# IMP4 – U3 small nucleolar ribonucleoprotein protein IMP4, Saccharomyces cerevisiae

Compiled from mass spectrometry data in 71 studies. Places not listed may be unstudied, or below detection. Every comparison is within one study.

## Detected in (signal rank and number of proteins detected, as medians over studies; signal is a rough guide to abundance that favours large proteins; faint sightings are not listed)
• cultured cells; #1300 of 3500 (55 studies, middle half 1000 to 1500)

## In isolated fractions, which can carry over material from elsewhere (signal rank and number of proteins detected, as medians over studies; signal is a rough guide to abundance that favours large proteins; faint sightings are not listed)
• cultured cells, pellet fraction (high molecular weight complexes); #220 of 830 (1 study)
• cultured cells, crude membranes; #450 of 3500 (1 study)
• cultured cells, 78,000 g pellet; #490 of 2800 (1 study)
• cultured cells, vacuoles; #440 of 2000 (1 study)
• cultured cells, 24,000 g pellet; #620 of 3400 (1 study)
• cultured cells, chromatin; #710 of 4300 (2 studies, 460 to 960)
• cultured cells, nucleus; #640 of 3400 (2 studies, 440 to 830)
• cultured cells, ribosomes; #490 of 1900 (1 study)
• cultured cells, insoluble fraction; #810 of 2800 (1 study)
• cultured cells, 12,000 g pellet; #930 of 3600 (1 study)

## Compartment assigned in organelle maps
• nucleus; yeast cells

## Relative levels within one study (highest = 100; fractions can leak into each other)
• fractions of cultured cells: crude membranes 100, ER membranes, Rtn1 immunoisolation 72, whole 52, carbonate-washed membranes 46
• fractions of cultured cells: 78,000 g pellet 100, 24,000 g pellet 88, 12,000 g pellet 58, 1,000 g pellet 52, down to cytosol 25

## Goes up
• Saccharomyces cerevisiae cells | 30 min recovery vs YPE growth, wild type | 1.6× (n=3)
• Saccharomyces cerevisiae cells | 2 h recovery vs YPE growth, wild type | 2.2× (n=3)
• Saccharomyces cerevisiae W303-derived yeast cells | pho81 deletion vs wild type, both under phosphate starvation | 1.5× (n=3)

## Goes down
• wild-type Saccharomyces cerevisiae cells grown in SCD medium | tunicamycin (4 h) vs untreated | 2.2× (n=4)
• wild-type Saccharomyces cerevisiae cells grown in SCD medium | tunicamycin (4 h) vs untreated, in rpn4 deletion cells | 2× (n=4)
• Saccharomyces cerevisiae chemostat cultures at dilution rate 0.2 per hour | nitrogen limitation (C/N 30) vs carbon limitation | 1.4× (n=2)
• Saccharomyces cerevisiae chemostat cultures at dilution rate 0.2 per hour | nitrogen limitation (C/N 50) vs carbon limitation | 1.5× (n=2)
• Saccharomyces cerevisiae cells grown in synthetic complete glucose medium | ups1Δ vs wild type | 1.5× (n=4)
• chromatin fraction of alpha-factor G1-arrested Saccharomyces cerevisiae cells | Zeocin vs untreated, in wild-type cells | 2× (n=3)
• Saccharomyces cerevisiae cells | 42 °C for 60 min vs 25 °C, Hsf1-depleted Msn2/4-deleted cells | 2.1× (n=3)
• Saccharomyces cerevisiae cells | Hsf1 depletion with Msn2/Msn4 deletion vs wild type, at 42 °C for 60 min | 3.4× (n=3)
• clarified lysate of Saccharomyces cerevisiae BY4742 cells from log-phase culture | desiccated and rehydrated soluble fraction vs total lysate | 1.8× (n=3)
• whole-cell homogenate of Saccharomyces cerevisiae (strain SSY122) cells grown in SCD medium | 8 mM DTT (2 h) vs untreated | 1.6× (n=3)
• whole-cell homogenate of Saccharomyces cerevisiae (strain SSY122) cells grown in SCD medium | 2 ug/ml tunicamycin (3 h) vs untreated | 1.7× (n=3)
• Saccharomyces cerevisiae cells | ethanol vs glucose as carbon source, wild type | 1.7× (n=4)

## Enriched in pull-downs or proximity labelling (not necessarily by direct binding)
• anti-GFP pull-downs from rapamycin-treated Saccharomyces cerevisiae cells | eGFP-Atg8 pull-down (wild-type Ede1) vs untagged control | 3.9× (n=4)
• anti-GFP pull-downs from rapamycin-treated Saccharomyces cerevisiae cells | eGFP-Atg8 pull-down (Ede1 AIM mutant) vs untagged control | 5.8× (n=4)
• anti-myc immunoprecipitates from Saccharomyces cerevisiae cells | Nhp2-myc pull-down vs control pull-down | quantified only in Nhp2-myc IP (n=3)
• cobalt-affinity pull-downs from UV-irradiated Saccharomyces cerevisiae W303 cells | His-Hsc82 pull-down vs untagged strain pull-down | 2.4× (n=3)
• GFP-Trap pull-downs from baker's yeast cells | Pwp2-GFP pull-down vs GFP alone, both with empty vector | quantified only in Pwp2 ev (n=4)
• GFP-Trap pull-downs from baker's yeast cells | Pwp2-GFP pull-down vs GFP alone, both with b2-DHFR clogger induced | 85× (n=4)
• GFP-Trap pull-downs from baker's yeast cells | Utp18-GFP pull-down vs GFP alone, both with empty vector | quantified only in Utp18 ev (n=4)
• GFP-Trap pull-downs from baker's yeast cells | Utp18-GFP pull-down vs GFP alone, both with b2-DHFR clogger induced | 51× (n=4)
• streptavidin pull-downs of desthiobiotin-labeled proteins from Saccharomyces cerevisiae cells | DestniID-Odc1 proximity labeling vs empty-vector control | 2.3× (n=3)

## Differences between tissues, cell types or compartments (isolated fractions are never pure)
• high-speed sedimentation fractions of cross-linked lysate of Saccharomyces cerevisiae cells expressing Myc-tagged Tpk3 | pellet vs supernatant fraction, unstressed | 15× higher (n=3)

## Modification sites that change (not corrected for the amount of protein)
• S23 phosphorylation (P53941): Saccharomyces cerevisiae wild-type cells grown in synthetic dextrose complete medium | nitrogen starvation vs exponential growth, wild type | 1.6× lower (n=6)